dgoD1 D-galactonate dehydratase, Haloferax volcanii

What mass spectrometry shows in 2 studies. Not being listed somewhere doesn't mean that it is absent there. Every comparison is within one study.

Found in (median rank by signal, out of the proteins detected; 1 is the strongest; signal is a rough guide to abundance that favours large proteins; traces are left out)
cultured cells | rank 330 of 2200 (1 study)

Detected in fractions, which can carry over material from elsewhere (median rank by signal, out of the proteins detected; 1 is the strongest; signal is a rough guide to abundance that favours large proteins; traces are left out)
cultured cells, soluble fraction | rank 320 of 2200 (1 study)
cultured cells, membranes | rank 450 of 2200 (1 study)